Proteins co-purifying with GFP-Eps8 versus GFP alone in mouse CAD neuronal cells

GFP-tagged Eps8 was expressed in mouse Cath.a-differentiated (CAD) neuronal cells and pulled down with an anti-GFP nanobody resin, with cells expressing free cytosolic GFP as the background control. Eps8 is an actin-binding protein that caps and bundles actin filaments and partners with the I-BAR protein IRSp53. It is studied here as a driver of tunnelling nanotubes, thin actin-based bridges between cells.

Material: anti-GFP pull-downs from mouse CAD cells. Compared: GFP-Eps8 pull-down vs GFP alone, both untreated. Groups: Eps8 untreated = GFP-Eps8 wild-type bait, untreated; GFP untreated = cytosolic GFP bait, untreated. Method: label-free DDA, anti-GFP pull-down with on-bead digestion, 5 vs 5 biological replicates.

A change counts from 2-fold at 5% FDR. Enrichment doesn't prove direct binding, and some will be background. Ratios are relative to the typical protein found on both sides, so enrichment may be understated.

Of 580 proteins tested, 51 were enriched.

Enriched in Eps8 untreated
- Myo5a – Unconventional myosin-Va — 960×, 5/5 agree, q=0.0006
- Eps8 – Epidermal growth factor receptor kinase substrate 8 — 210×, 5/5 agree, q=0.001
- Myh10 – Myosin-10 — 110×, 5/5 agree, q=0.001
- Myl12a – Myosin, light chain 12A, regulatory, non-sarcomeric — 59×, 5/5 agree, q=0.0005
- Myh9 – Myosin-9 — 29×, 5/5 agree, q=0.0005
- Myl6 – Myosin light polypeptide 6 — 21×, 5/5 agree, q=0.0005
- Arpc4 – Actin-related protein 2/3 complex subunit 4 — 21×, 5/5 agree, q=0.001
- Actg1 – Actin, cytoplasmic 2 — 16×, 5/5 agree, q=0.001

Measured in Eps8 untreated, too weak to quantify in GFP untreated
- Myo1c – Unconventional myosin-Ic — 5/5 replicates
- Gsn – Gelsolin — 5/5 replicates
- Tmod3 – Tropomodulin-3 — 5/5 replicates
- Arpc1b – Actin-related protein 2/3 complex subunit 1B — 4/5 replicates
- Nap1l1 – Nucleosome assembly protein 1-like 1 — 5/5 replicates
- Myh14 – Myosin-14 — 5/5 replicates
- Lima1 – LIM domain and actin-binding protein 1 — 5/5 replicates
- Rtn4 – Reticulon-4 — 5/5 replicates
- Mprip – Myosin phosphatase Rho-interacting protein — 5/5 replicates
- Arpc2 – Actin-related protein 2/3 complex subunit 2 — 5/5 replicates
- Arpc5 – Actin-related protein 2/3 complex subunit 5 — 4/5 replicates
- Tpm1 – Tropomyosin alpha-1 chain — 5/5 replicates
- Dbn1 – Drebrin — 5/5 replicates
- Gprasp1 – G-protein coupled receptor-associated sorting protein 1 — 5/5 replicates
- Arpc5l – Actin-related protein 2/3 complex subunit 5-like protein — 4/5 replicates
- Ssh2 – Protein phosphatase Slingshot homolog 2 — 5/5 replicates
- Arpc1a – Actin-related protein 2/3 complex subunit 1A — 5/5 replicates
- Tmod2 – Tropomodulin-2 — 4/5 replicates
- Myo6 – Unconventional myosin-VI — 5/5 replicates
- Rmdn3 – Regulator of microtubule dynamics protein 3 — 5/5 replicates
- Rai14 – Ankycorbin — 5/5 replicates
- Arpc3 – Actin-related protein 2/3 complex subunit 3 — 5/5 replicates
- Sipa1l1 – Signal-induced proliferation-associated 1-like protein 1 — 4/5 replicates
- Rps24 – Small ribosomal subunit protein eS24 — 5/5 replicates
- Sptbn1 – Spectrin beta chain, non-erythrocytic 1 — 4/5 replicates
- Rpl21 – Large ribosomal subunit protein eL21 — 4/5 replicates
- Nup205 – Nucleoporin 205 — 5/5 replicates
- Flii – Protein flightless-1 homolog — 5/5 replicates
- Ipo7 – Importin-7 — 4/5 replicates
- Lrrfip2 – Leucine-rich repeat flightless-interacting protein 2 — 5/5 replicates
- Srsf7 – Serine/arginine-rich splicing factor 7 — 4/5 replicates
- Cand1 – Cullin-associated NEDD8-dissociated protein 1 — 4/5 replicates
- Ssb – Lupus La protein homolog — 4/5 replicates
- Sae1 – SUMO-activating enzyme subunit 1 — 4/5 replicates
- Actr1a – Alpha-centractin — 4/5 replicates
- Usp9x – Ubiquitin carboxyl-terminal hydrolase 9X — 4/5 replicates
- Maged1 – Melanoma-associated antigen D1 — 4/5 replicates
- Tpr – Nucleoprotein TPR — 4/5 replicates
- Copa – Coatomer subunit alpha — 4/5 replicates
- Lbr – Delta(14)-sterol reductase LBR — 4/5 replicates
- Numa1 – Nuclear mitotic apparatus protein 1 — 4/5 replicates
- Sec16a – Protein transport protein Sec16A — 4/5 replicates
- Prps1/Prps2 – Ribose-phosphate pyrophosphokinase 1 — 4/5 replicates

Non-muscle myosin II heavy and light chains (Myh9, Myh10, Myl6, Myl12a), unconventional myosins Va and Ic, and several Arp2/3 complex subunits dominate the enriched proteins, alongside filament regulators such as gelsolin, tropomodulin-3 and eplin (Lima1). Because the bait is overexpressed, some partners may be bridged through actin rather than bound directly, and 'only in test' means not detected in the GFP control. The Eps8 pull-downs were made in three independent preparations, so the five replicates are not all independent.